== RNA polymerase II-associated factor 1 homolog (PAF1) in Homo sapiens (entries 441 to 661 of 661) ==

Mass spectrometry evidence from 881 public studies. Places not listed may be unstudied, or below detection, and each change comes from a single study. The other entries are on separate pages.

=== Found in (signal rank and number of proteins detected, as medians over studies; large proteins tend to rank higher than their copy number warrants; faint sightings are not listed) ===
* valve interstitial cells [rank 3300 of 7600 (1 study)]
* Panc 10.05 cells [rank 2800 of 5500 (1 study)]
* HFFF2 cells (Homo sapiens with Human betaherpesvirus 5) [rank 3100 of 6800 (1 study)]
* ABC-1 cells [rank 2200 of 3300 (1 study)]
* N/TERT keratinocytes [rank 2600 of 4700 (1 study)]
* H4 cells [rank 2700 of 5100 (1 study)]
* iPSC-derived cardioids [rank 2600 of 4600 (1 study)]
* ovarian tumor [rank 3300 of 7300 (3 studies, 2900 to 3700)]
* naive T cells [rank 2800 of 5400 (1 study)]
* CuFi-5 cells [rank 2300 of 3700 (1 study)]
* cardiac endothelial cells [rank 3500 of 8400 (1 study)]
* CD8+ CAR-T cells [rank 3100 of 6400 (1 study)]
* low-density neutrophils [rank 2200 of 3200 (1 study)]
* dermal lymphatic endothelial cells [rank 2600 of 4600 (1 study)]
* bone marrow plasma cells [rank 2600 of 4400 (2 studies, 1800 to 3300)]
* HFFF2 cells [rank 3100 of 6700 (1 study)]
* transplanted colon organoids [rank 2600 of 4700 (1 study)]
* skin organoid epidermis [rank 3200 of 7100 (1 study)]
* regulatory T cells [rank 2200 of 3100 (1 study)]
* pluripotent stem cell-derived neurons [rank 2500 of 4100 (1 study)]
* HFF-1 cells (Homo sapiens with Human betaherpesvirus 5) [rank 2800 of 5100 (1 study)]
* patient-derived tumoroids [rank 3200 of 6600 (1 study)]
* liver sinusoidal endothelial cells [rank 3200 of 6800 (1 study)]
* placenta barrier model [rank 3300 of 7000 (1 study)]
* dentate gyrus [rank 2700 of 4900 (1 study)]
* SW1463 cells [rank 3700 of 8600 (1 study)]
* P12-ICHIKAWA cells [rank 2300 of 3300 (1 study)]
* iPSC-derived dopaminergic neurons [rank 3700 of 8800 (1 study)]
* SW480 and SW620 cells [rank 2400 of 3700 (1 study)]
* B cells [rank 2800 of 4900 (2 studies, 1900 to 3700)]
* intermediate monocytes [rank 2600 of 4100 (1 study)]
* HBEC3-KT cells [rank 2700 of 4600 (1 study)]
* HFF-1 cells [rank 3400 of 7200 (2 studies, 2400 to 4400)]
* colorectal cancer organoids [rank 3200 of 6300 (2 studies, 2700 to 3700)]
* LX-2 cells [rank 3400 of 7300 (2 studies, 3400 to 3500)]
* gingival fibroblasts (Homo sapiens with Human alphaherpesvirus 1) [rank 2900 of 5200 (1 study)]
* Huh7 xenograft tumor (Homo sapiens with Mus musculus) [rank 2700 of 4400 (1 study)]
* low-grade serous ovarian carcinoma cell lines [rank 3000 of 5500 (1 study)]
* KGN cells [rank 2700 of 4200 (2 studies, 2400 to 2900)]
* A549 cells (Homo sapiens with Influenza B virus) [rank 3000 of 5300 (1 study)]
* kidney organoids [rank 2500 of 3800 (2 studies, 2300 to 2800)]
* liver endothelial cells [rank 3800 of 8400 (1 study)]
* MDA-MB-415 cells [rank 2600 of 4000 (1 study)]
* bladder cancer cell lines [rank 2900 of 4900 (1 study)]
* pancreatic islets [rank 3200 of 5800 (2 studies, 2700 to 3700)]
* cardiac organoids [rank 3400 of 6600 (1 study)]
* HCC1937 cells [rank 2700 of 4100 (1 study)]
* lung tumor [rank 3200 of 5800 (2 studies, 3100 to 3400)]
* liver [rank 3400 of 6600 (2 studies)]
* colorectal tumor [rank 3800 of 8000 (2 studies, 3100 to 4500)]
* neutrophils [rank 3000 of 5000 (1 study)]
* jejunal enteroids [rank 3500 of 6700 (1 study)]
* nasal epithelium ALI culture [rank 2800 of 4300 (1 study)]
* patient-derived glioblastoma cells [rank 2800 of 4100 (1 study)]
* kidney tubulointerstitium [rank 3600 of 6800 (1 study)]
* melanoma [rank 3800 of 7400 (2 studies, 3600 to 3900)]
* jejunal enterocytes [rank 3400 of 6200 (1 study)]
* blood outgrowth endothelial cells [rank 4000 of 8300 (1 study)]
* cortical organoids [rank 3100 of 4900 (4 studies, 2300 to 3400)]
* pancreas [rank 3500 of 6300 (2 studies, 2800 to 4300)]
* nasal epithelium ALI culture (Homo sapiens with Severe acute respiratory syndrome coronavirus 2) [rank 2900 of 4300 (1 study)]
* soleus muscle [rank 3400 of 5800 (1 study)]
* LGG275 astrocytoma cells [rank 3300 of 5300 (1 study)]
* microglia [rank 3800 of 7200 (1 study)]
* esophagus [rank 3500 of 6000 (1 study)]
* brain [rank 3600 of 6300 (1 study)]
* HPAF-II cells [rank 3200 of 4900 (1 study)]
* primary hepatocytes [rank 3400 of 5400 (2 studies, 2700 to 4000)]
* pancreatic tumor [rank 4200 of 8200 (2 studies, 3000 to 5300)]
* monocyte-derived macrophages [rank 3500 of 5800 (3 studies, 2300 to 3500)]
* HPNE cells [rank 3200 of 4900 (1 study)]
* exocrine pancreas [rank 3500 of 5800 (2 studies, 3000 to 4000)]
* midbrain organoids [rank 3700 of 6300 (1 study)]
* liver metastasis [rank 3900 of 7000 (1 study)]
* kidney tubules [rank 3300 of 5000 (1 study)]
* kidney [rank 3800 of 6400 (1 study)]
* RCC4 cells [rank 3800 of 6300 (1 study)]
* vertebra [rank 3600 of 5700 (1 study)]
* blastocyst [rank 3700 of 5800 (1 study)]
* cultured adipocytes [rank 3700 of 6000 (1 study)]
* hepatocytes [rank 3500 of 5100 (1 study)]
* Capan-2 cells [rank 3400 of 4900 (1 study)]
* hepatic stellate cells [rank 3900 of 6400 (1 study)]
* metastatic pancreatic ductal adenocarcinoma tumor [rank 4200 of 7000 (1 study)]
* enteroids [rank 4000 of 6300 (1 study)]
* jejunal mucosa [rank 4100 of 6400 (1 study)]
* synovial membrane [rank 4400 of 7000 (1 study)]
* mesangial cells [rank 4300 of 6800 (1 study)]
* proximal tubular epithelial cells [rank 4200 of 6400 (1 study)]
* kidney cortex [rank 4200 of 6200 (1 study)]
* organotypic epidermis [rank 4300 of 6700 (1 study)]
* prostate cancer organoids [rank 4500 of 7100 (1 study)]
* head and neck squamous cell carcinoma tumor [rank 5100 of 9200 (1 study)]
* prefrontal cortex [rank 5500 of 8500 (1 study)]

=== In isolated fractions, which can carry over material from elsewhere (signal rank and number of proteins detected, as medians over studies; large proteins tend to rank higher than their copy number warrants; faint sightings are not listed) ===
* Huh7 cells, nucleus [rank 150 of 4200 (1 study)]
* HEK293 cells, chromatin [rank 350 of 4500 (1 study)]
* Huh7 cells, cytoplasm [rank 430 of 5700 (1 study)]
* KU812 cells, RNA-binding proteome [rank 320 of 1400 (1 study)]
* fibroblasts, nucleus (Homo sapiens with Murine respirovirus) [rank 720 of 6600 (1 study)]
* fibroblasts, nucleus [rank 730 of 6600 (1 study)]
* HAP1 cells, nucleus [rank 490 of 2400 (1 study)]
* BEAS-2B cells, nucleus [rank 610 of 3600 (1 study)]
* HL-60 cells, nucleus [rank 370 of 1300 (1 study)]
* HEK293F cells, nucleus [rank 770 of 5100 (1 study)]
* foreskin fibroblasts, nucleus [rank 860 of 4500 (1 study)]
* HEK293 cells, nucleoplasm [rank 960 of 4000 (1 study)]
* naive pluripotent stem cells, chromatin [rank 1200 of 5600 (1 study)]
* HEK293 cells, soluble fraction [rank 1000 of 4300 (1 study)]
* H1299 cells, nuclear inclusions [rank 920 of 3300 (1 study)]
* HCT116 cells, cytoplasm [rank 900 of 3200 (1 study)]
* HEK293 cells, Sarkosyl-soluble fraction [rank 950 of 3300 (1 study)]
* IMR-90 cells, insoluble fraction [rank 1400 of 7300 (1 study)]
* MDA-MB-231 cells, nucleus [rank 1200 of 4600 (1 study)]
* HEK293T cells, microsomes [rank 1600 of 6400 (1 study)]

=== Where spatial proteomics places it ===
* nucleus [NCI-H1568 cells, NCI-H1975 cells, NCI-H2009 cells, NCI-H727 cells, U2OS cells, liver, HEK293 cells, iNeurons]
* nucleosol [HCC827 cells, MCF7 cells, NCI-H322 cells]

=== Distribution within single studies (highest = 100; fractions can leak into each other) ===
* endometrium cancer cell lines 100, bone cancer cell lines 95, autonomic ganglia cancer cell lines 83, esophagus cancer cell lines 77, down to thyroid cancer cells 33
* HCC2157 cells 100, HCC1599 cells 76, MDA-MB-468 cells 37, SUM185PE cells 36, down to MDA-MB-231 cells 29
* HEL92.1.7 cells 100, OCI-AML2 cells 98, SET-2 cells 90, UT-7 cells 88, down to ME-1 cells 47
* SU.86.86 cells 100, KYSE-270 cells 59, TT cells 44, COR-L24 cells 34
* PH5CH hepatocytes 100, Hep3B cells 88, HuH-1 cells 77, HLE cells 77, down to SNU-387 cells 49
* PANC-1 cells 100, HPAC cells 65, AsPC-1 cells 61, MIA PaCa-2 cells 51, down to Panc 10.05 cells 21
* PH5CH-LTm cells 100, PH5CM-LTb1 cells 93, PH5CH cells 89, Hep3B cells 79, down to SNU-387 cells 43
* NIH:OVCAR-3 cells 100, A2780 cells 71, IGROV1 cells 59, OVSAHO cells 53, down to SK-OV-3 cells 40
* fractions of HEK293T cells: whole 100, microsomes 64, REEP5-positive ER membrane vesicles 44
* fractions of HEK293T cells: whole 100, SEC61b-positive ER membrane vesicles 60, microsomes 55
* fractions of MDA-MB-231 cells: small extracellular vesicles 100, large extracellular vesicles 30, blebbisomes 15, motile vesicles 5

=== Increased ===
* SARS-CoV-2 infection vs mock [primary human brain astrocytes cultured from healthy cortical tissue]: 1.3-fold (n=3)
* HIV-1 and SARS-CoV-2 co-infection vs mock [primary human brain astrocytes cultured from healthy cortical tissue]: 1.5-fold (n=3)
* heat shock vs control [crude chromatin fraction of human HEK293 cells]: 2.7-fold (n=3)
* heat shock followed by recovery vs control [crude chromatin fraction of human HEK293 cells]: 2.5-fold (n=3)
* day 12 of hepatogenic differentiation vs day 0 undifferentiated [human induced pluripotent stem cells undergoing hepatogenic differentiation]: 1.6-fold (n=4)
* iPSC 201B7 vs parental dermal fibroblasts [human induced pluripotent stem cells 201B7 vs human dermal fibroblasts HDF1388 in culture]: 1.6-fold (n=3)
* JC polyomavirus infection (day 21) vs mock infection [small extracellular vesicles from the supernatant of human iPSC-derived astrocytes]: quantified only in JCPyV D21 (n=4)
* JC polyomavirus infection (day 28) vs mock infection [small extracellular vesicles from the supernatant of human iPSC-derived astrocytes]: quantified only in JCPyV D28 (n=4)
* hepatocellular carcinoma tumor vs adjacent non-tumor tissue [liver tissue from patients with hepatocellular carcinoma]: 2.7-fold (n=124)
* large cell neuroendocrine carcinoma vs adenocarcinoma [early-stage non-small cell lung cancer tumours]: 1.8-fold (n=10)
* MDA-MB-231 triple-negative breast cancer cells vs non-tumorigenic MCF-10A cells [human MDA-MB-231 breast cancer cells vs human MCF-10A breast epithelial cells]: 1.6-fold (n=9)
* CPYPP (10 µM, 24 h) vs untreated [human MDA-MB-435 cells]: 1.6-fold (n=2)
* 5 uM brequinar (24 h) vs DMSO [human PaTu-8988T pancreatic cancer cells]: 1.3-fold (n=3)
* 48 h after enzymatic dissociation vs undissociated monolayer [human induced pluripotent stem cell-derived retinal pigment epithelium monolayers]: 1.3-fold (n=3)
* TNF plus Smac mimetic plus IDN-6556 (3 h) vs untreated [culture supernatant of human U937 cells]: 2.9-fold (n=4)

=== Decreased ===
* 6 Gy irradiation (48 h) vs untreated, in PBRM1 knockout cells [human 1BR3-hTERT immortalized fibroblasts]: 1.3-fold (n=2)
* bleomycin (60 ug/mL, 72 h) vs DMSO control [human A549 lung adenocarcinoma cells]: 1.6-fold (n=5)
* dexamethasone (1 µM, 48 h) vs untreated [human A549 lung adenocarcinoma cells]: 1.5-fold (n=4)
* cortical organoids (IDMA medium) vs undifferentiated iPSCs [10-week cortical organoids differentiated from human induced pluripotent stem cells vs human induced pluripotent stem cells (UCLiOO017-A-1 line)]: 2.9-fold (n=3)
* cortical organoids (BrainPhys medium) vs undifferentiated iPSCs [10-week cortical organoids differentiated from human induced pluripotent stem cells vs human induced pluripotent stem cells (UCLiOO017-A-1 line)]: 6.7-fold (n=3)
* Httex1 72Q vs Httex1 16Q [urea-soluble insoluble fraction of human HEK293 cells transfected with huntingtin exon 1 constructs]: 2-fold (n=3)
* cycloheximide (100 µg/ml, 24 h) vs DMSO [human HEK293 cells]: 1.3-fold (n=3)
* LYN knockout vs wild type [secreted proteins in serum-free conditioned medium of human HS-5 bone marrow stromal cells]: quantified only in LYN WT (n=3)
* day 7 vs day 0 of differentiation [human imBMEP-A immortalized bone marrow erythroid progenitor cells]: 1.7-fold (n=8)
* replicative senescent vs proliferative, both ATP-supplemented [NP-40-insoluble fraction of human IMR90 lung fibroblasts]: 1.5-fold (n=4)
* induced hepatocytes vs iPSCs, both control [induced hepatocytes differentiated from human iPSCs in culture vs human induced pluripotent stem cells]: 1.5-fold (n=5)
* Ngn2-induced neurons (18 days) vs hiPSCs [human hiPSC-derived Ngn2-induced neurons vs human hiPSCs]: 1.6-fold (n=2)
* 9 days of differentiation vs undifferentiated iPSCs [human iPSC-derived NGN2-induced glial-free excitatory neurons (igNeurons) differentiated from iPSCs]: 2-fold (n=3)
* day 15 vs day 9 of differentiation [human iPSC-derived NGN2-induced glial-free excitatory neurons (igNeurons) differentiated from iPSCs]: 2.6-fold (n=3)
* day 40 neurons vs undifferentiated iPSCs [human iPSC-derived NGN2-induced glial-free excitatory neurons (igNeurons) differentiated from iPSCs]: quantified only in iPSC day 0 (n=3)
* day 7 of neuronal induction vs undifferentiated iPSCs [human iPSC-derived cells carrying doxycycline-inducible NGN2, cultured feeder-free]: 2-fold (n=3)
* day 14 of neuronal induction vs undifferentiated iPSCs [human iPSC-derived cells carrying doxycycline-inducible NGN2, cultured feeder-free]: 2-fold (n=3)
* day 60 vs day 5 of maturation, wild type [human iPSC-derived cardiomyocytes]: 9.6-fold (n=3)
* day 60 vs day 5 of maturation, cTnC D65A mutant [human iPSC-derived cardiomyocytes]: 9.2-fold (n=3)
* iPSC-derived endothelial cells (day 21) vs undifferentiated iPSCs [human iPSC-derived endothelial cells vs human induced pluripotent stem cells]: 2.2-fold (n=3)
* day 17 of differentiation vs day 0 [human induced pluripotent stem cells differentiated into keratinocytes in culture]: 1.6-fold (n=5)
* day 10 of neuronal differentiation vs undifferentiated iPSCs [human KOLF2.1J iPSCs differentiated into neurons in culture]: 2-fold (n=5)
* day 14 of neuronal differentiation vs undifferentiated iPSCs [human KOLF2.1J iPSCs differentiated into neurons in culture]: 2.9-fold (n=5)
* day 21 of neuronal differentiation vs undifferentiated iPSCs [human KOLF2.1J iPSCs differentiated into neurons in culture]: 3.1-fold (n=5)
* day 28 of neuronal differentiation vs undifferentiated iPSCs [human KOLF2.1J iPSCs differentiated into neurons in culture]: 3.6-fold (n=5)
* day 21 of differentiation vs day 0 iPSCs [human Ff-I01 iPSCs differentiated into hepatocyte-like cells in 2D culture]: 1.6-fold (n=3)
* heat shock (0 h recovery) vs mock shock [NP-40-soluble proteins of human K562 cells]: 2-fold (n=3)
* heat shock (1 h recovery) vs mock shock [NP-40-soluble proteins of human K562 cells]: 1.8-fold (n=3)
* heat shock (2 h recovery) vs mock shock [NP-40-soluble proteins of human K562 cells]: 1.7-fold (n=3)
* heat shock (3 h recovery) vs mock shock [NP-40-soluble proteins of human K562 cells]: 1.5-fold (n=3)
* differentiation day 4 (96 h) vs proliferating myoblasts (day -1) [immortalized human KM155C25 skeletal muscle satellite cells]: 1.4-fold (n=3)
* day 15 of differentiation vs day 0, wild type [human LUHMES cells differentiated towards neurons in culture]: 1.7-fold (n=3)
* M2 macrophages vs monocytes [monocyte-derived myeloid cells from healthy human blood donors vs monocytes from healthy human blood donors]: 1.9-fold (n=3)
* tamoxifen-resistant (TAMR) vs parental, both serum-starved and unstimulated [human MCF7 breast cancer cells]: 1.9-fold (n=3)
* palbociclib (7 days) vs DMSO, in serum-containing medium [human MDA-MB-231 breast cancer cells]: 1.9-fold (n=2)
* palbociclib (7 days) vs DMSO, serum-free medium for the last 24 h [human MDA-MB-231 breast cancer cells]: 1.8-fold (n=3)
* day 59 duct-like organoids vs day 13 pancreatic progenitors [pancreatic cells differentiated in vitro from human embryonic stem cell line HUES8]: 1.3-fold (n=3)
* PC3 prostate cancer cells vs benign RWPE-1 cells, both in MEM [human PC3 prostate cancer cells vs human RWPE-1 benign prostate epithelial cells]: 2-fold (n=3)
* day 3 vs day 0 of neuronal induction, 2D culture [human ReNcell neural stem cells differentiated into neurons]: 1.4-fold (n=2)
* day 8 vs day 0 of neuronal induction, 2D culture [human ReNcell neural stem cells differentiated into neurons]: 1.8-fold (n=2)
* day 18 vs day 0 of neuronal induction, 2D culture [human ReNcell neural stem cells differentiated into neurons]: 2-fold (n=2)
* day 3 vs day 0 of neuronal induction, 3D culture [human ReNcell neural stem cells differentiated into neurons]: 1.4-fold (n=2); this study has 2 more such comparisons
* palbociclib 6 days vs 2 days [human RPE1 cells arrested in G1 with palbociclib]: 1.4-fold (n=3)
* enlarged cells vs contact-inhibited cells, both in palbociclib for 6 days [human RPE1 cells arrested in G1 with palbociclib]: 1.4-fold (n=3)
* periodontitis vs periodontally healthy [whole saliva of adults aged 55-64 years]: 1.9-fold (n=15)
* retinoic acid (7 days) vs vehicle [human SH-SY5Y neuroblastoma cells]: quantified only in vehicle 7 d (n=3)
* PMA-differentiated M0 macrophages vs undifferentiated THP-1 monocytes [PMA-differentiated human THP-1 macrophages vs human THP-1 cells]: 1.6-fold (n=3)
* aging vs control [human WI-38 fibroblast cells]: 2.1-fold

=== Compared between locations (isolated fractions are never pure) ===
* late vs early endosomes, infected without amphotericin B [Homo sapiens A549 cells]: 2.4-fold lower (n=3)
* nucleus vs cytosol, resting cells [Homo sapiens CD4+ T cells]: 11-fold higher (n=3)
* nucleus vs cytoplasm in mock-infected cells [Homo sapiens cultured cells]: 8.9-fold higher (n=4)
* nuclear vs cytoplasmic fraction, mock-infected [Homo sapiens foreskin fibroblasts]: 7.3-fold higher (n=3)
* nuclear fraction vs cytoplasmic fraction [Homo sapiens HEK293F cells]: 13-fold higher (n=4)
* microsomes vs cell lysate [human HEK293T cells expressing cleavable epitope-tagged REEP5]: 1.6-fold lower (n=3)
* microsomes vs cell lysate [human HEK293T cells expressing cleavable epitope-tagged SEC61b]: 1.9-fold lower (n=3)
* HUVECs vs iPSCs [Homo sapiens]: 2.5-fold lower (n=3)
* neurites vs somata, wild-type ZNF804A [Homo sapiens iPSC-derived cortical neurons]: 2.5-fold lower (n=5)
* KURAMOCHI vs NIHOVCAR3 cells [Homo sapiens]: 2-fold lower (n=6)
* MoVes vs small EVs [extracellular vesicles from human MDA-MB-231 breast cancer cells]: 18-fold lower (n=3)
* nucleus vs whole cell input [human neural stem cells]: 1.7-fold higher (n=4)
* nucleus vs cytosol [human neural stem cells]: 1.7-fold higher (n=4)

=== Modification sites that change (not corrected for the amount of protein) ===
* S117 phosphorylation (Q8N7H5): vvDD-IL2 vaccinia virus infection vs mock [human PANC-1 pancreatic carcinoma cells]: 1.5-fold lower (n=4)
* S394 phosphorylation (Q8N7H5): MRTX1257 (24 h) vs DMSO [human MIA PaCa-2 pancreatic cancer cells]: 1.5-fold higher (n=4)
* S394 phosphorylation (Q8N7H5): cisplatin for 24 h vs untreated, V5-CT45 cells [human OVCAR5 ovarian cancer cells]: 3.5-fold higher (n=4)
* S394 phosphorylation (Q8N7H5): vvDD-IL2 vaccinia virus infection vs mock [human PANC-1 pancreatic carcinoma cells]: 1.9-fold lower (n=4)
* S394 phosphorylation (Q8N7H5): copanlisib (24 h) vs vehicle control (24 h) [human pancreatic ductal adenocarcinoma cells]: 1.6-fold higher (n=3)
* S394 phosphorylation (Q8N7H5): 4 days vs 0 min of differentiation [human pluripotent stem cells differentiating into cerebral organoids]: 1.5-fold higher (n=4)
* S394 phosphorylation (Q8N7H5): MRTX1257 (24 h) vs DMSO [human SW837 colorectal cancer cells]: 1.3-fold higher (n=4)
* S402 phosphorylation (Q8N7H5): vvDD-IL2 vaccinia virus infection vs mock [human PANC-1 pancreatic carcinoma cells]: 1.7-fold lower (n=4)
* S409 phosphorylation (Q8N7H5): vvDD-IL2 vaccinia virus infection vs mock [human PANC-1 pancreatic carcinoma cells]: 2.4-fold lower (n=4)
* S414 phosphorylation (Q8N7H5): vvDD-IL2 vaccinia virus infection vs mock [human PANC-1 pancreatic carcinoma cells]: 3.3-fold lower (n=4)
* S416 phosphorylation (Q8N7H5): vvDD-IL2 vaccinia virus infection vs mock [human PANC-1 pancreatic carcinoma cells]: 3-fold lower (n=4)
* S418 phosphorylation (Q8N7H5): vvDD-IL2 vaccinia virus infection vs mock [human PANC-1 pancreatic carcinoma cells]: 3.2-fold lower (n=4)
* S434 phosphorylation (Q8N7H5): vvDD-IL2 vaccinia virus infection vs mock [human PANC-1 pancreatic carcinoma cells]: 2.5-fold lower (n=4)
* S439 phosphorylation (Q8N7H5): vvDD-IL2 vaccinia virus infection vs mock [human PANC-1 pancreatic carcinoma cells]: 2.2-fold lower (n=4)
* S440 phosphorylation (Q8N7H5): vvDD-IL2 vaccinia virus infection vs mock [human PANC-1 pancreatic carcinoma cells]: 3.2-fold lower (n=4)
* S456 and/or S460 and/or S466 phosphorylation (Q8N7H5): LB-100 (4 µM, 12 h) vs untreated [human SW-480 colorectal adenocarcinoma cells]: 1.8-fold lower (n=4)
* T200 phosphorylation (Q8N7H5): DYRK1A(WT)-SFB overexpression vs parental [human RPE-1 retinal pigment epithelial cells]: 12-fold higher (n=4)
* T200 phosphorylation (Q8N7H5): kinase-dead DYRK1A(K188R)-SFB vs wild-type DYRK1A-SFB overexpression [human RPE-1 retinal pigment epithelial cells]: 15-fold lower (n=4)